## LD44762p (Rab8), Drosophila melanogaster [O18338]

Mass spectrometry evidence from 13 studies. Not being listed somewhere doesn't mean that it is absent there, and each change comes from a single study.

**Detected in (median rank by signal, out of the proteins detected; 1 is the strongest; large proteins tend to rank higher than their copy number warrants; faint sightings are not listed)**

* whole body: no. 1300 of 4900 (2 studies, 470 to 2100)
* S2R+ cells: no. 1300 of 4200 (1 study)
* larva: no. 1500 of 5100 (2 studies, 1200 to 1800)
* prepupa: no. 1800 of 6900 (1 study)
* midgut: no. 1300 of 2400 (1 study)
* male accessory gland: no. 1100 of 1600 (1 study)
* head: no. 2100 of 5300 (3 studies, 240 to 2400)
* testis: no. 2600 of 5700 (1 study)

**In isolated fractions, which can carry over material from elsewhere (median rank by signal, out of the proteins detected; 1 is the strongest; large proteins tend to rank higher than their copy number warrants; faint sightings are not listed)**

* S2 cells, lipid droplets: no. 220 of 4100 (1 study)
* L2-4 cells, membranes: no. 790 of 3900 (1 study)
* L2-4 cells, soluble nuclear extract: no. 910 of 3800 (1 study)

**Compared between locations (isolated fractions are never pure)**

* jump muscle vs flight muscle, in Drosophila melanogaster: 1.5× lower (n=2)